LOC103654835, Ubiquitin family protein in Zea mays

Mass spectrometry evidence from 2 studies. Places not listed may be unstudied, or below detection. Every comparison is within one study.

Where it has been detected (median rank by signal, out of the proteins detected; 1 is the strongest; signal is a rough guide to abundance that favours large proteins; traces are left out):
  root: #940 of 5200 (1 study)
  leaf: #980 of 1500 (1 study)

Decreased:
  PEG osmotic stress vs control in sensitive line [leaves of popcorn maize seedlings of the osmotic-sensitive inbred line 1877-3]: 2.9x (n=3)